Title: Bacillus subtilis yfjD, Uncharacterized lipoprotein YfjD [O31555]

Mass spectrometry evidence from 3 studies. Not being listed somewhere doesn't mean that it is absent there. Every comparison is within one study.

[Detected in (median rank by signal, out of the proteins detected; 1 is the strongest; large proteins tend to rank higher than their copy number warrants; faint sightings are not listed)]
- pellicle biofilm — no. 1300 of 2500 (1 study)

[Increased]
- 60 min at 54 °C vs before heat shock, wild type, in Bacillus subtilis cultures grown in LB medium at 37 °C: quantified only in WT 60 min (n=3)

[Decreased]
- 3% ethanol (60 min) vs untreated, in rsbRA/rsbS stop-codon strain, in Bacillus subtilis PY79 cells with stop codons in rsbRA and rsbS and deletion of other stressosome components: quantified only in Stop untreated (n=3)
- 20 h vs 8 h of biofilm growth, in pellicle biofilm of Bacillus subtilis NCIB 3610: 2.2× (n=3)